== Cationic metabolites in mouse 3T3-L1 cells differentiating in low glucose ==

Mouse 3T3-L1 preadipocytes were differentiated with an insulin, dexamethasone and IBMX cocktail in medium containing only 1 mM glucose. Their polar metabolites were extracted and measured by capillary electrophoresis mass spectrometry in positive mode, which mainly detects amino acids, amines, nucleosides and related cations. The work examines how glucose supply, through α-ketoglutarate and the histone demethylase JMJD1A, controls fat cell formation.

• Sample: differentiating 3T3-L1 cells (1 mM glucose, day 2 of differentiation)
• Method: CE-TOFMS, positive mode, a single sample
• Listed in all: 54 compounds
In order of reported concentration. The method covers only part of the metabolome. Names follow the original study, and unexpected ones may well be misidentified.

1. Glutamic acid
2. Glycine
3. Aspartic acid
4. Glutamine
5. Thymidine
6. Threonine
7. Alanine
8. Hypotaurine
9. Creatine
10. Proline
11. Phosphorylcholine
12. Glutathione
13. beta-Alanine
14. Valine
15. Lysine
16. Tyrosine
17. Phenylalanine
18. Leucine
19. Isoleucine
20. Serine
21. Asparagine
22. GABA
23. Glutathione disulfide
24. Methionine
25. Taurine
26. Arginine
27. Histidine
28. Tryptophan
29. 1-Methylnicotinamide
30. Glycerophosphocholine
31. Putrescine
32. S-Adenosylmethionine
33. Hydroxyproline
34. Carnitine
35. Betaine
36. Ornithine
37. 2-Aminoadipic acid
38. Thiamine
39. 5-Aminopentanoic acid
40. Choline
41. Creatinine
42. Nicotinamide
43. gamma-Butyrobetaine
44. N1-Acetylspermidine
45. Cytidine
46. 3-Methylhistidine
47. 5'-Methylthioadenosine
48. Adenine
49. Carnosine
50. Spermidine
51. CAR 2:0
52. N-Acetylputrescine
53. Ophthalmic acid
54. 3-Aminoisobutyric acid

Free amino acids dominate, led by glutamate, glycine and aspartate, with glutamine close behind. Reduced glutathione is several-fold more abundant than its disulfide, consistent with a reducing intracellular environment.